Title: DSP, SH3 domain-containing protein, Gallus gallus

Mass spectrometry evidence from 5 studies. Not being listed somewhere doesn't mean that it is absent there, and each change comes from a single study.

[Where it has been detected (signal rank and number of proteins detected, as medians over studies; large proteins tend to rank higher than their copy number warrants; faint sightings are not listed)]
- bursa of Fabricius (Gallus gallus with Reticuloendotheliosis virus) — rank 11 of 5600 (1 study)
- chondrogenic micromass culture — rank 3000 of 5900 (1 study)
- brain — rank 3500 of 6300 (1 study)
- midbrain — rank 3600 of 5800 (1 study)

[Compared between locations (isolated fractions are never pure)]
- migrasomes (collagen) vs cell body [Gallus gallus embryo cells]: 3.8x lower (n=3)
- migrasomes (trypsin) vs cell body [Gallus gallus embryo cells]: 3.6x lower (n=2)